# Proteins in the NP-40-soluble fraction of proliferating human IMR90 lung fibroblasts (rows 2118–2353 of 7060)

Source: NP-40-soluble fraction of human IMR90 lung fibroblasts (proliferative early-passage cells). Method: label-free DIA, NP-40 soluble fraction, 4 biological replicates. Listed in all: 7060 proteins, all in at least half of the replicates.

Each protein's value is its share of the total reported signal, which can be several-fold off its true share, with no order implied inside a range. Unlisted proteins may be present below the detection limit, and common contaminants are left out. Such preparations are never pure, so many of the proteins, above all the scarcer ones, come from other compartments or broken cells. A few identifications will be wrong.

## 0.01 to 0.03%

| Symbol | Name |
| --- | --- |
| A6NM71 | PRA1 family protein |
| ABCF1 | ATP-binding cassette sub-family F member 1 |
| ABCF3 | ATP-binding cassette sub-family F member 3 |
| ADAM10 | Disintegrin and metalloproteinase domain-containing protein 10 |
| AK6 | Adenylate kinase isoenzyme 6 |
| AKT2 | RAC-beta serine/threonine-protein kinase |
| AMDHD2 | N-acetylglucosamine-6-phosphate deacetylase |
| ANO10 | Anoctamin-10 |
| AP1S2 | AP-1 complex subunit sigma-2 |
| APP | Amyloid-beta precursor protein |
| APPL2 | DCC-interacting protein 13-beta |
| ARF1 | ADP-ribosylation factor |
| ARFGAP2 | ADP-ribosylation factor GTPase-activating protein 2 |
| ARFIP2 | Arfaptin-2 |
| ARG1 | Arginase-1 |
| ATP2B1 | Plasma membrane calcium-transporting ATPase 1 |
| BABAM1 | BRISC and BRCA1-A complex member 1 |
| BASP1 | Brain acid soluble protein 1 |
| BCL10 | B-cell lymphoma/leukemia 10 |
| BET1 | BET1 homolog |
| BGN | Biglycan |
| C19orf12 | Protein C19orf12 |
| C1orf174 | UPF0688 protein C1orf174 |
| C1orf198 | Uncharacterized protein C1orf198 |
| CAVIN2 | Caveolae-associated protein 2 |
| CCAR2 | Cell cycle and apoptosis regulator protein 2 |
| CCN1 | CCN family member 1 |
| CCNDBP1 | Cyclin-D1-binding protein 1 |
| CD274 | Programmed cell death 1 ligand 1 |
| CDC16 | Cell division cycle protein 16 homolog |
| CDK5RAP3 | CDK5 regulatory subunit-associated protein 3 |
| CDK9 | Cyclin-dependent kinase 9 |
| CHID1 | Chitinase domain-containing protein 1 |
| CLN3 | Battenin |
| CLN5 | Bis(monoacylglycero)phosphate synthase CLN5 |
| CNP | 2',3'-cyclic-nucleotide 3'-phosphodiesterase |
| COL4A1 | Collagen alpha-1(IV) chain |
| COMMD8 | COMM domain-containing protein 8 |
| COPZ2 | Coatomer subunit zeta-2 |
| CRAT | Carnitine O-acetyltransferase |
| CRIP2 | Cysteine-rich protein 2 |
| CRMP1 | Dihydropyrimidinase-related protein 1 |
| CSNK1A1 | Casein kinase I isoform alpha |
| CSNK2A2 | Casein kinase II subunit alpha' |
| CTPS1 | CTP synthase 1 |
| CUL1 | Cullin-1 |
| CYC1 | Cytochrome c1, heme protein, mitochondrial |
| CYFIP1 | Cytoplasmic FMR1-interacting protein 1 |
| DAAM1 | Disheveled-associated activator of morphogenesis 1 |
| DCUN1D5 | DCN1-like protein 5 |
| DDX21 | Nucleolar RNA helicase 2 |
| DEGS1 | Sphingolipid delta(4)-desaturase DES1 |
| DHX9 | ATP-dependent RNA helicase A |
| DPP9 | Dipeptidyl peptidase 9 |
| DRAP1 | Dr1-associated corepressor |
| DTNBP1 | Dysbindin |
| DYNC1LI1 | Cytoplasmic dynein 1 light intermediate chain 1 |
| ECHDC1 | Ethylmalonyl-CoA decarboxylase |
| ECI2 | Enoyl-CoA delta isomerase 2 |
| EGFR | Epidermal growth factor receptor |
| EIF5B | Eukaryotic translation initiation factor 5B |
| EMC6 | ER membrane protein complex subunit 6 |
| ERAP1 | Endoplasmic reticulum aminopeptidase 1 |
| ESYT2 | Extended synaptotagmin-2 |
| F2RL2 | Proteinase-activated receptor 3 |
| FAF1 | FAS-associated factor 1 |
| FAS | Tumor necrosis factor receptor superfamily member 6 |
| FAU | Ubiquitin-like FUBI-ribosomal protein eS30 fusion protein |
| FNTA | Protein farnesyltransferase/geranylgeranyltransferase type-1 subunit alpha |
| FOXC2 | Forkhead box protein C2 |
| GBP1 | Guanylate-binding protein 1 |
| GET4 | Golgi to ER traffic protein 4 homolog |
| GINM1 | Glycoprotein integral membrane protein 1 |
| GMPS | GMP synthase [glutamine-hydrolyzing] |
| GPX7 | Glutathione peroxidase 7 |
| GRWD1 | Glutamate-rich WD repeat-containing protein 1 |
| GTPBP1 | GTP-binding protein 1 |
| HCFC1 | Host cell factor 1 |
| HDHD5 | Haloacid dehalogenase-like hydrolase domain-containing 5 |
| HIBADH | 3-hydroxyisobutyrate dehydrogenase, mitochondrial |
| HMOX2 | Heme oxygenase 2 |
| HPF1 | Histone PARylation factor 1 |
| HSD17B11 | Estradiol 17-beta-dehydrogenase 11 |
| IDH3B | Isocitrate dehydrogenase [NAD] subunit beta, mitochondrial |
| IDUA | Alpha-L-iduronidase |
| IGBP1 | Immunoglobulin-binding protein 1 |
| IGF2BP1 | Insulin-like growth factor 2 mRNA-binding protein 1 |
| IGSF8 | Immunoglobulin superfamily member 8 |
| ILKAP | Integrin-linked kinase-associated serine/threonine phosphatase 2C |
| IMMT | MICOS complex subunit MIC60 |
| ISOC2 | Isochorismatase domain-containing protein 2 |
| ITPA | Inosine triphosphate pyrophosphatase |
| JUN | Transcription factor Jun |
| KNSTRN | Small kinetochore-associated protein |
| LETM1 | Mitochondrial proton/calcium exchanger protein |
| LHFPL2 | LHFPL tetraspan subfamily member 2 protein |
| LHFPL6 | LHFPL tetraspan subfamily member 6 protein |
| LMF2 | Lipase maturation factor 2 |
| LMNB2 | Lamin-B2 |
| LUC7L3 | Luc7-like protein 3 |
| LYRM4 | LYR motif-containing protein 4 |
| MAN2B1 | Lysosomal alpha-mannosidase |
| MCU | Calcium uniporter protein, mitochondrial |
| MED15 | Mediator of RNA polymerase II transcription subunit 15 |
| MFSD4B | Sodium-dependent glucose transporter 1 |
| MGAT1 | Alpha-1,3-mannosyl-glycoprotein 2-beta-N-acetylglucosaminyltransferase |
| MGMT | Methylated-DNA--protein-cysteine methyltransferase |
| MRPL1 | Large ribosomal subunit protein uL1m |
| MRPL18 | Large ribosomal subunit protein uL18m |
| MRPL28 | Large ribosomal subunit protein bL28m |
| MRPL45 | Large ribosomal subunit protein mL45 |
| MRPS2 | Small ribosomal subunit protein uS2m |
| MRPS21 | Small ribosomal subunit protein bS21m |
| MTMR9 | Myotubularin-related protein 9 |
| MXRA8 | Matrix remodeling-associated protein 8 |
| NADSYN1 | Glutamine-dependent NAD(+) synthetase |
| NAF1 | H/ACA ribonucleoprotein complex non-core subunit NAF1 |
| NAGA | Alpha-N-acetylgalactosaminidase |
| NARS2 | Asparaginyl-tRNA synthetase |
| NCS1 | Neuronal calcium sensor 1 |
| NDUFB7 | NADH dehydrogenase [ubiquinone] 1 beta subcomplex subunit 7 |
| NDUFB8 | NADH dehydrogenase [ubiquinone] 1 beta subcomplex subunit 8, mitochondrial |
| NDUFS3 | NADH dehydrogenase [ubiquinone] iron-sulfur protein 3, mitochondrial |
| NEMP1 | Nuclear envelope integral membrane protein 1 |
| NHERF2 | Na(+)/H(+) exchange regulatory cofactor NHE-RF2 |
| NHP2 | H/ACA ribonucleoprotein complex subunit 2 |
| NLN | Neurolysin, mitochondrial |
| NNMT | Nicotinamide N-methyltransferase |
| NPTX1 | Neuronal pentraxin-1 |
| NR2C2AP | Nuclear receptor 2C2-associated protein |
| NRP1 | Neuropilin-1 |
| NUDT4 | Diphosphoinositol polyphosphate phosphohydrolase 2 |
| NUP35 | Nucleoporin NUP35 |
| OGFOD3 | 2-oxoglutarate and iron-dependent oxygenase domain-containing protein 3 |
| OGN | Mimecan |
| OGT | UDP-N-acetylglucosamine--peptide N-acetylglucosaminyltransferase 110 kDa subunit |
| OLFML3 | Olfactomedin-like protein 3 |
| OPA1 | Dynamin-like GTPase OPA1, mitochondrial |
| OSTM1 | Osteopetrosis-associated transmembrane protein 1 |
| PCYT2 | Ethanolamine-phosphate cytidylyltransferase |
| PDGFRB | Platelet-derived growth factor receptor beta |
| PFDN4 | Prefoldin subunit 4 |
| PFKFB4 | 6-phosphofructo-2-kinase/fructose-2,6-bisphosphatase 4 |
| PGAP4 | GPI-N-acetylgalactosamine transferase PGAP4 |
| PI4K2A | Phosphatidylinositol 4-kinase type 2-alpha |
| PIGS | GPI-anchor transamidase component PIGS |
| PLCG1 | 1-phosphatidylinositol 4,5-bisphosphate phosphodiesterase gamma-1 |
| PLEKHO2 | Pleckstrin homology domain-containing family O member 2 |
| PMM2 | Phosphomannomutase 2 |
| PNPT1 | Polyribonucleotide nucleotidyltransferase 1, mitochondrial |
| POLR2I | DNA-directed RNA polymerase II subunit RPB9 |
| PPID | Peptidyl-prolyl cis-trans isomerase D |
| PPM1F | Protein phosphatase 1F |
| PPP2R2D | Serine/threonine-protein phosphatase 2A 55 kDa regulatory subunit B delta isoform |
| PPP4R1 | Serine/threonine-protein phosphatase 4 regulatory subunit 1 |
| PRKAG1 | 5'-AMP-activated protein kinase subunit gamma-1 |
| PRKD1 | Serine/threonine-protein kinase D1 |
| PRXL2A | Peroxiredoxin-like 2A |
| PSMC3IP | Homologous-pairing protein 2 homolog |
| PTDSS1 | Phosphatidylserine synthase 1 |
| PXDC1 | PX domain-containing protein 1 |
| PXN | Paxillin |
| PYGO2 | Pygopus homolog 2 |
| QNG1 | Queuosine 5'-phosphate N-glycosylase/hydrolase |
| RAB24 | Ras-related protein Rab-24 |
| RBBP5 | Retinoblastoma-binding protein 5 |
| RBPMS | RNA-binding protein with multiple splicing |
| RDH14 | Retinol dehydrogenase 14 |
| RPL26 | Large ribosomal subunit protein uL24 |
| RPL5 | Large ribosomal subunit protein uL18 |
| RPRD1A | Regulation of nuclear pre-mRNA domain-containing protein 1A |
| RPS21 | Small ribosomal subunit protein eS21 |
| RPS23 | Small ribosomal subunit protein uS12 |
| RTCA | RNA 3'-terminal phosphate cyclase |
| S100A16 | Protein S100-A16 |
| SCAMP1 | Secretory carrier-associated membrane protein 1 |
| SCFD1 | Sec1 family domain-containing protein 1 |
| SCO1 | Protein SCO1 homolog, mitochondrial |
| SCP2 | Sterol carrier protein 2 |
| SDAD1 | Protein SDA1 homolog |
| SDF2 | Stromal cell-derived factor 2 |
| SF1 | Splicing factor 1 |
| SF3B1 | Splicing factor 3B subunit 1 |
| SHFL | Shiftless antiviral inhibitor of ribosomal frameshifting protein |
| SKIC8 | Superkiller complex protein 8 |
| SLC12A4 | Solute carrier family 12 member 4 |
| SLC25A30 | Kidney mitochondrial carrier protein 1 |
| SLC25A6 | ADP/ATP translocase 3 |
| SLC7A14 | Solute carrier family 7 member 14 |
| SMAD2 | Mothers against decapentaplegic homolog 2 |
| SMC1A | Structural maintenance of chromosomes protein 1A |
| SNAP23 | Synaptosomal-associated protein 23 |
| SNAP29 | Synaptosomal-associated protein 29 |
| SNX5 | Sorting nexin-5 |
| SNX8 | Sorting nexin-8 |
| SNX9 | Sorting nexin-9 |
| SOAT1 | Sterol O-acyltransferase 1 |
| SRP19 | Signal recognition particle 19 kDa protein |
| SRP54 | Signal recognition particle subunit SRP54 |
| SRRT | Serrate RNA effector molecule homolog |
| STAT3 | Signal transducer and activator of transcription |
| STT3B | Dolichyl-diphosphooligosaccharide--protein glycosyltransferase subunit STT3B |
| SUB1 | Activated RNA polymerase II transcriptional coactivator p15 |
| SUPT5H | Transcription elongation factor SPT5 |
| SURF1 | Surfeit locus protein 1 |
| SYAP1 | Synapse-associated protein 1 |
| TAF9 | Transcription initiation factor TFIID subunit 9 |
| TCIRG1 | V-type proton ATPase 116 kDa subunit a 3 |
| TEAD1 | Transcriptional enhancer factor TEF-1 |
| TFAM | Transcription factor A, mitochondrial |
| TIMM9 | Mitochondrial import inner membrane translocase subunit Tim9 |
| TM7SF3 | Transmembrane 7 superfamily member 3 |
| TMEM119 | Transmembrane protein 119 |
| TNFRSF11B | Tumor necrosis factor receptor superfamily member 11B |
| TOR1A | Torsin-1A |
| TOR1AIP1 | Torsin-1A-interacting protein 1 |
| TRAPPC13 | Trafficking protein particle complex subunit 13 |
| TRIM22 | E3 ubiquitin-protein ligase TRIM22 |
| TTC4 | Tetratricopeptide repeat protein 4 |
| TTC9C | Tetratricopeptide repeat protein 9C |
| TXN2 | Thioredoxin, mitochondrial |
| TXNDC9 | Thioredoxin domain-containing protein 9 |
| UBE2Q1 | Ubiquitin-conjugating enzyme E2 Q1 |
| UBE2S | Ubiquitin-conjugating enzyme E2 S |
| UBXN7 | UBX domain-containing protein 7 |
| UBXN8 | UBX domain-containing protein 8 |
| UNC45A | Protein unc-45 homolog A |
| VMA12 | Vacuolar ATPase assembly protein VMA12 |
| VMA21 | Vacuolar ATPase assembly integral membrane protein VMA21 |
| WASHC3 | WASH complex subunit 3 |
| WDR4 | tRNA (guanine-N(7)-)-methyltransferase non-catalytic subunit WDR4 |
| WIPI1 | WD repeat domain phosphoinositide-interacting protein 1 |
| XPNPEP3 | Xaa-Pro aminopeptidase 3 |
| XRN2 | 5'-3' exoribonuclease 2 |
| YTHDF2 | YTH domain-containing family protein 2 |
| ZDHHC17 | Palmitoyltransferase ZDHHC17 |